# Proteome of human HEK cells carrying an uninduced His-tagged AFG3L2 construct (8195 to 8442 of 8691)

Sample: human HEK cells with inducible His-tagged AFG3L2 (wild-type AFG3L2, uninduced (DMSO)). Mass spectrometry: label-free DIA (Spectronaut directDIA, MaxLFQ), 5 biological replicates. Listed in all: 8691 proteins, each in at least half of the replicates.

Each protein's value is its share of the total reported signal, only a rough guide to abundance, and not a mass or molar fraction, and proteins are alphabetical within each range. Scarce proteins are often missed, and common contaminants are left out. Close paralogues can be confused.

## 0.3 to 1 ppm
{"symbol": "ACOT2", "name": "Acyl-coenzyme A thioesterase 2, mitochondrial"}
{"symbol": "ACP3", "name": "Prostatic acid phosphatase"}
{"symbol": "ADGRA3", "name": "Adhesion G protein-coupled receptor A3"}
{"symbol": "AKAP7", "name": "A-kinase anchor protein 7 isoform gamma"}
{"symbol": "ALDH1A3", "name": "Retinaldehyde dehydrogenase 3"}
{"symbol": "ANKRD12", "name": "Ankyrin repeat domain-containing protein 12"}
{"symbol": "ANKRD20A4P/ANKRD20A2P/ANKRD20A1/…", "name": "Putative ankyrin repeat domain-containing protein 20A4"}
{"symbol": "ANKRD36C", "name": "Ankyrin repeat domain-containing protein 36C"}
{"symbol": "ANKRD6", "name": "Ankyrin repeat domain-containing protein 6"}
{"symbol": "APOBEC3C", "name": "DNA dC->dU-editing enzyme APOBEC-3C"}
{"symbol": "ARC", "name": "Activity-regulated cytoskeleton-associated protein"}
{"symbol": "ARHGAP31", "name": "Rho GTPase-activating protein 31"}
{"symbol": "ARHGAP42", "name": "Rho GTPase-activating protein 42"}
{"symbol": "ARHGEF10L", "name": "Rho guanine nucleotide exchange factor 10-like protein"}
{"symbol": "ARL14EP", "name": "ARL14 effector protein"}
{"symbol": "ARMCX4", "name": "Armadillo repeat-containing X-linked protein 4"}
{"symbol": "ATF2", "name": "Cyclic AMP-dependent transcription factor ATF-2"}
{"symbol": "ATF7IP2", "name": "Activating transcription factor 7-interacting protein 2"}
{"symbol": "ATP6V1C2", "name": "V-type proton ATPase subunit C 2"}
{"symbol": "ATP9B", "name": "Probable phospholipid-transporting ATPase IIB"}
{"symbol": "ATXN7L3", "name": "Ataxin-7-like protein 3"}
{"symbol": "BBS10", "name": "BBSome complex assembly protein BBS10"}
{"symbol": "BFAR", "name": "Bifunctional apoptosis regulator"}
{"symbol": "BMP8B/BMP8A", "name": "Bone morphogenetic protein 8B"}
{"symbol": "BST2", "name": "Bone marrow stromal antigen 2"}
{"symbol": "BTBD3", "name": "BTB/POZ domain-containing protein 3"}
{"symbol": "C14orf93", "name": "Uncharacterized protein C14orf93"}
{"symbol": "C3orf33", "name": "Protein C3orf33"}
{"symbol": "C6orf62", "name": "Uncharacterized protein C6orf62"}
{"symbol": "C8orf76", "name": "Uncharacterized protein C8orf76"}
{"symbol": "CADPS", "name": "Calcium-dependent secretion activator 1"}
{"symbol": "CAMTA2", "name": "Calmodulin-binding transcription activator 2"}
{"symbol": "CARD8", "name": "Caspase recruitment domain-containing protein 8"}
{"symbol": "CCDC106", "name": "Coiled-coil domain-containing protein 106"}
{"symbol": "CCDC112", "name": "Coiled-coil domain-containing protein 112"}
{"symbol": "CCDC142", "name": "Coiled-coil domain-containing protein 142"}
{"symbol": "CCDC171", "name": "Coiled-coil domain-containing protein 171"}
{"symbol": "CCDC181", "name": "Coiled-coil domain-containing protein 181"}
{"symbol": "CCNF", "name": "Cyclin-F"}
{"symbol": "CCNI", "name": "Cyclin-I"}
{"symbol": "CDC37L1", "name": "Hsp90 co-chaperone Cdc37-like 1"}
{"symbol": "CDC42BPG", "name": "Serine/threonine-protein kinase MRCK gamma"}
{"symbol": "CDH7", "name": "Cadherin-7"}
{"symbol": "CDKL2", "name": "Cyclin-dependent kinase-like 2"}
{"symbol": "CDKL5", "name": "Cyclin-dependent kinase-like 5"}
{"symbol": "CENPO", "name": "Centromere protein O"}
{"symbol": "CEP57L1", "name": "Centrosomal protein CEP57L1"}
{"symbol": "CHKB", "name": "Choline/ethanolamine kinase"}
{"symbol": "CIPC", "name": "CLOCK-interacting pacemaker"}
{"symbol": "CLIP4", "name": "CAP-Gly domain-containing linker protein 4"}
{"symbol": "CNK3/IPCEF1", "name": "CNK3/IPCEF1 fusion protein"}
{"symbol": "COX6C", "name": "Cytochrome c oxidase subunit 6C"}
{"symbol": "CRPPA", "name": "D-ribitol-5-phosphate cytidylyltransferase"}
{"symbol": "CUX2", "name": "Homeobox protein cut-like 2"}
{"symbol": "CYREN", "name": "Cell cycle regulator of non-homologous end joining"}
{"symbol": "DCLRE1A", "name": "DNA cross-link repair 1A protein"}
{"symbol": "DECR1", "name": "2,4-dienoyl-CoA reductase [(3E)-enoyl-CoA-producing], mitochondrial"}
{"symbol": "DGKZ", "name": "Diacylglycerol kinase zeta"}
{"symbol": "DMTF1", "name": "Cyclin-D-binding Myb-like transcription factor 1"}
{"symbol": "DNAJC14", "name": "DnaJ homolog subfamily C member 14"}
{"symbol": "DOK1", "name": "Docking protein 1"}
{"symbol": "DYRK2", "name": "Dual specificity tyrosine-phosphorylation-regulated kinase 2"}
{"symbol": "ECEL1", "name": "Endothelin-converting enzyme-like 1"}
{"symbol": "EFCAB11", "name": "EF-hand calcium-binding domain-containing protein 11"}
{"symbol": "EGFLAM", "name": "Pikachurin"}
{"symbol": "EGLN3", "name": "Prolyl hydroxylase EGLN3"}
{"symbol": "ERGIC2", "name": "Endoplasmic reticulum-Golgi intermediate compartment protein 2"}
{"symbol": "ESAM", "name": "Endothelial cell-selective adhesion molecule"}
{"symbol": "FA2H", "name": "Fatty acid 2-hydroxylase"}
{"symbol": "FAM111A", "name": "Serine protease FAM111A"}
{"symbol": "FAM222B", "name": "Protein FAM222B"}
{"symbol": "FBXO25", "name": "F-box only protein 25"}
{"symbol": "FCHSD1", "name": "F-BAR and double SH3 domains protein 1"}
{"symbol": "FIGN", "name": "Fidgetin"}
{"symbol": "FLI1", "name": "Friend leukemia integration 1 transcription factor"}
{"symbol": "FMNL1", "name": "Formin-like protein 1"}
{"symbol": "FOSL2", "name": "Fos-related antigen 2"}
{"symbol": "FRMD5", "name": "FERM domain-containing protein 5"}
{"symbol": "GALNT18", "name": "Polypeptide N-acetylgalactosaminyltransferase 18"}
{"symbol": "GALT", "name": "Galactose-1-phosphate uridylyltransferase"}
{"symbol": "GDF11", "name": "Growth/differentiation factor 11"}
{"symbol": "GLS2", "name": "Glutaminase liver isoform, mitochondrial"}
{"symbol": "GLT8D2", "name": "Glycosyltransferase 8 domain-containing protein 2"}
{"symbol": "GTDC1", "name": "tRNA-queuosine alpha-mannosyltransferase"}
{"symbol": "HDHD3", "name": "Haloacid dehalogenase-like hydrolase domain-containing protein 3"}
{"symbol": "HINFP", "name": "Histone H4 transcription factor"}
{"symbol": "HOXA3", "name": "Homeobox protein Hox-A3"}
{"symbol": "HPGD", "name": "15-hydroxyprostaglandin dehydrogenase [NAD(+)]"}
{"symbol": "HYLS1", "name": "Centriolar and ciliogenesis-associated protein HYLS1"}
{"symbol": "HYPK", "name": "Huntingtin-interacting protein K"}
{"symbol": "IFIT1", "name": "Antiviral innate immune response effector IFIT1"}
{"symbol": "IFTAP", "name": "Intraflagellar transport-associated protein"}
{"symbol": "IKBKG", "name": "NF-kappa-B essential modulator"}
{"symbol": "ILDR2", "name": "Immunoglobulin-like domain-containing receptor 2"}
{"symbol": "INO80D", "name": "INO80 complex subunit D"}
{"symbol": "INSM1", "name": "Insulinoma-associated protein 1"}
{"symbol": "INTU", "name": "Protein inturned"}
{"symbol": "IRF8", "name": "Interferon regulatory factor 8"}
{"symbol": "ISG15", "name": "Ubiquitin-like protein ISG15"}
{"symbol": "ISOC2", "name": "Isochorismatase domain-containing protein 2"}
{"symbol": "ITPKC", "name": "Inositol-trisphosphate 3-kinase C"}
{"symbol": "JAK2", "name": "Tyrosine-protein kinase JAK2"}
{"symbol": "JPH3", "name": "Junctophilin-3"}
{"symbol": "JRKL", "name": "Jerky protein homolog-like"}
{"symbol": "KCNA3", "name": "Potassium voltage-gated channel subfamily A member 3"}
{"symbol": "KCNB2", "name": "Potassium voltage-gated channel subfamily B member 2"}
{"symbol": "KDM6B", "name": "Lysine-specific demethylase 6B"}
{"symbol": "KDM7A", "name": "Lysine-specific demethylase 7A"}
{"symbol": "KLF13", "name": "Krueppel-like factor 13"}
{"symbol": "KLHL25", "name": "Kelch-like protein 25"}
{"symbol": "KRCC1", "name": "Lysine-rich coiled-coil protein 1"}
{"symbol": "KRT7", "name": "Keratin, type II cytoskeletal 7"}
{"symbol": "LRIG3", "name": "Leucine-rich repeats and immunoglobulin-like domains protein 3"}
{"symbol": "LTBP3", "name": "Latent-transforming growth factor beta-binding protein 3"}
{"symbol": "MAP3K11", "name": "Mitogen-activated protein kinase kinase kinase 11"}
{"symbol": "MAP3K15", "name": "Mitogen-activated protein kinase kinase kinase 15"}
{"symbol": "MFSD12", "name": "Major facilitator superfamily domain-containing protein 12"}
{"symbol": "MID2", "name": "Probable E3 ubiquitin-protein ligase MID2"}
{"symbol": "MLLT10", "name": "Protein AF-10"}
{"symbol": "MLXIPL", "name": "Carbohydrate-responsive element-binding protein"}
{"symbol": "MME", "name": "Neprilysin"}
{"symbol": "MVB12A", "name": "Multivesicular body subunit 12A"}
{"symbol": "MYOM2", "name": "Myomesin-2"}
{"symbol": "N4BP3", "name": "NEDD4-binding protein 3"}
{"symbol": "NAV2", "name": "Neuron navigator 2"}
{"symbol": "NDUFA2", "name": "NADH dehydrogenase [ubiquinone] 1 alpha subcomplex subunit 2"}
{"symbol": "NEIL1", "name": "Endonuclease 8-like 1"}
{"symbol": "NENF", "name": "Neudesin"}
{"symbol": "NFATC4", "name": "Nuclear factor of activated T-cells, cytoplasmic 4"}
{"symbol": "NKD1", "name": "Protein naked cuticle homolog 1"}
{"symbol": "NLK", "name": "Serine/threonine-protein kinase NLK"}
{"symbol": "NXPE3", "name": "NXPE family member 3"}
{"symbol": "PCGF5", "name": "Polycomb group RING finger protein 5"}
{"symbol": "PDE11A", "name": "Dual 3',5'-cyclic-AMP and -GMP phosphodiesterase 11A"}
{"symbol": "PDGFC", "name": "Platelet-derived growth factor C"}
{"symbol": "PIM2", "name": "Serine/threonine-protein kinase pim-2"}
{"symbol": "PIM3", "name": "Serine/threonine-protein kinase pim-3"}
{"symbol": "PIP5K1C", "name": "Phosphatidylinositol 4-phosphate 5-kinase type-1 gamma"}
{"symbol": "PLD2", "name": "Phospholipase D2"}
{"symbol": "PLK4", "name": "Serine/threonine-protein kinase PLK4"}
{"symbol": "POMP", "name": "Proteasome maturation protein"}
{"symbol": "POMT1", "name": "Protein O-mannosyl-transferase 1"}
{"symbol": "PPFIBP2", "name": "Liprin-beta-2"}
{"symbol": "PPP1R37", "name": "Protein phosphatase 1 regulatory subunit 37"}
{"symbol": "PREX2", "name": "Phosphatidylinositol 3,4,5-trisphosphate-dependent Rac exchanger 2 protein"}
{"symbol": "PROX1", "name": "Prospero homeobox protein 1"}
{"symbol": "PRPF40B", "name": "Pre-mRNA-processing factor 40 homolog B"}
{"symbol": "PTCD2", "name": "Pentatricopeptide repeat-containing protein 2, mitochondrial"}
{"symbol": "PTPRE", "name": "Receptor-type tyrosine-protein phosphatase epsilon"}
{"symbol": "PXYLP1", "name": "2-phosphoxylose phosphatase 1"}
{"symbol": "RAB19", "name": "Ras-related protein Rab-19"}
{"symbol": "RAB27B", "name": "Ras-related protein Rab-27B"}
{"symbol": "RAB3B", "name": "Ras-related protein Rab-3B"}
{"symbol": "RADIL", "name": "Ras-associating and dilute domain-containing protein"}
{"symbol": "RAP1GAP", "name": "Rap1 GTPase-activating protein 1"}
{"symbol": "RARG", "name": "Retinoic acid receptor gamma"}
{"symbol": "RCHY1", "name": "RING finger and CHY zinc finger domain-containing protein 1"}
{"symbol": "RDH10", "name": "Retinol dehydrogenase 10"}
{"symbol": "REPS2", "name": "RalBP1-associated Eps domain-containing protein 2"}
{"symbol": "RGS19", "name": "Regulator of G-protein signaling 19"}
{"symbol": "RIN3", "name": "Ras and Rab interactor 3"}
{"symbol": "RIT1", "name": "GTP-binding protein Rit1"}
{"symbol": "RNF217", "name": "E3 ubiquitin-protein ligase RNF217"}
{"symbol": "RNFT2", "name": "E3 ubiquitin-protein ligase RNFT2"}
{"symbol": "RTL6", "name": "Retrotransposon Gag-like protein 6"}
{"symbol": "RTN2", "name": "Reticulon-2"}
{"symbol": "RUNDC3B", "name": "RUN domain-containing protein 3B"}
{"symbol": "RUNX1T1", "name": "Protein CBFA2T1"}
{"symbol": "RXYLT1", "name": "Ribitol-5-phosphate xylosyltransferase 1"}
{"symbol": "S1PR2", "name": "Sphingosine 1-phosphate receptor 2"}
{"symbol": "SERF2", "name": "Small EDRK-rich factor 2"}
{"symbol": "SHROOM1", "name": "Protein Shroom1"}
{"symbol": "SIDT2", "name": "SID1 transmembrane family member 2"}
{"symbol": "SLC25A28", "name": "Mitoferrin-2"}
{"symbol": "SLC25A51", "name": "Mitochondrial nicotinamide adenine dinucleotide transporter SLC25A51"}
{"symbol": "SLC2A12", "name": "Solute carrier family 2, facilitated glucose transporter member 12"}
{"symbol": "SLC2A6", "name": "Solute carrier family 2, facilitated glucose transporter member 6"}
{"symbol": "SLC30A10", "name": "Calcium/manganese antiporter SLC30A10"}
{"symbol": "SLC35E2B", "name": "Solute carrier family 35 member E2B"}
{"symbol": "SNX21", "name": "Sorting nexin-21"}
{"symbol": "SYDE2", "name": "Rho GTPase-activating protein SYDE2"}
{"symbol": "TANGO2", "name": "Transport and Golgi organization protein 2 homolog"}
{"symbol": "TBC1D14", "name": "TBC1 domain family member 14"}
{"symbol": "TBCC", "name": "Tubulin-specific chaperone C"}
{"symbol": "TESK1", "name": "Dual specificity testis-specific protein kinase 1"}
{"symbol": "TESK2", "name": "Dual specificity testis-specific protein kinase 2"}
{"symbol": "TET2", "name": "Methylcytosine dioxygenase TET2"}
{"symbol": "TGFB1", "name": "Transforming growth factor beta-1 proprotein"}
{"symbol": "THEM6", "name": "Protein THEM6"}
{"symbol": "TIMM10B", "name": "Mitochondrial import inner membrane translocase subunit Tim10 B"}
{"symbol": "TMEFF1", "name": "Tomoregulin-1"}
{"symbol": "TMEM101", "name": "Transmembrane protein 101"}
{"symbol": "TMEM11", "name": "Transmembrane protein 11, mitochondrial"}
{"symbol": "TRAK2", "name": "Trafficking kinesin-binding protein 2"}
{"symbol": "TRIM23", "name": "E3 ubiquitin-protein ligase TRIM23"}
{"symbol": "TRIM68", "name": "E3 ubiquitin-protein ligase TRIM68"}
{"symbol": "TRIM8", "name": "E3 ubiquitin-protein ligase TRIM8"}
{"symbol": "TTC7A", "name": "Tetratricopeptide repeat protein 7A"}
{"symbol": "TTLL1", "name": "Polyglutamylase complex subunit TTLL1"}
{"symbol": "TTLL7", "name": "Tubulin polyglutamylase TTLL7"}
{"symbol": "TULP4", "name": "Tubby-related protein 4"}
{"symbol": "VANGL2", "name": "Vang-like protein 2"}
{"symbol": "VPS9D1", "name": "VPS9 domain-containing protein 1"}
{"symbol": "ZBED5", "name": "Zinc finger BED domain-containing protein 5"}
{"symbol": "ZBTB45", "name": "Zinc finger and BTB domain-containing protein 45"}
{"symbol": "ZDHHC2", "name": "Palmitoyltransferase ZDHHC2"}
{"symbol": "ZFP28", "name": "Zinc finger protein 28 homolog"}
{"symbol": "ZFP37", "name": "Zinc finger protein 37 homolog"}
{"symbol": "ZFP62", "name": "Zinc finger protein 62 homolog"}
{"symbol": "ZGRF1", "name": "5'-3' DNA helicase ZGRF1"}
{"symbol": "ZIK1", "name": "Zinc finger protein interacting with ribonucleoprotein K"}
{"symbol": "ZMAT3", "name": "Zinc finger matrin-type protein 3"}
{"symbol": "ZNF112", "name": "Zinc finger protein 112"}
{"symbol": "ZNF133", "name": "Zinc finger protein 133"}
{"symbol": "ZNF140", "name": "Zinc finger protein 140"}
{"symbol": "ZNF197", "name": "Zinc finger protein 197"}
{"symbol": "ZNF202", "name": "Zinc finger protein 202"}
{"symbol": "ZNF235", "name": "Zinc finger protein 235"}
{"symbol": "ZNF254", "name": "Zinc finger protein 254"}
{"symbol": "ZNF282", "name": "Zinc finger protein 282"}
{"symbol": "ZNF302", "name": "Zinc finger protein 302"}
{"symbol": "ZNF330", "name": "Zinc finger protein 330"}
{"symbol": "ZNF343", "name": "Zinc finger protein 343"}
{"symbol": "ZNF350", "name": "Zinc finger protein 350"}
{"symbol": "ZNF394", "name": "Zinc finger protein 394"}
{"symbol": "ZNF449", "name": "Zinc finger protein 449"}
{"symbol": "ZNF513", "name": "Zinc finger protein 513"}
{"symbol": "ZNF525", "name": "Zinc finger protein 525"}
{"symbol": "ZNF562", "name": "Zinc finger protein 562"}
{"symbol": "ZNF571", "name": "Zinc finger protein 571"}
{"symbol": "ZNF585B", "name": "Zinc finger protein 585B"}
{"symbol": "ZNF586", "name": "Zinc finger protein 586"}
{"symbol": "ZNF620", "name": "Zinc finger protein 620"}
{"symbol": "ZNF623", "name": "Zinc finger protein 623"}
{"symbol": "ZNF649", "name": "Zinc finger protein 649"}
{"symbol": "ZNF653", "name": "Zinc finger protein 653"}
{"symbol": "ZNF670", "name": "Zinc finger protein 670"}
{"symbol": "ZNF692", "name": "Zinc finger protein 692"}
{"symbol": "ZNF70", "name": "Zinc finger protein 70"}
{"symbol": "ZNF707", "name": "Zinc finger protein 707"}
{"symbol": "ZNF791", "name": "Zinc finger protein 791"}
{"symbol": "ZNF792", "name": "Zinc finger protein 792"}
{"symbol": "ZNF800", "name": "Zinc finger protein 800"}
{"symbol": "ZNF816", "name": "Zinc finger protein 816"}
{"symbol": "ZNF823", "name": "Zinc finger protein 823"}
{"symbol": "ZNF841", "name": "Zinc finger protein 841"}
{"symbol": "ZSCAN2", "name": "Zinc finger and SCAN domain-containing protein 2"}
{"symbol": "ZXDA", "name": "Zinc finger X-linked protein ZXDA"}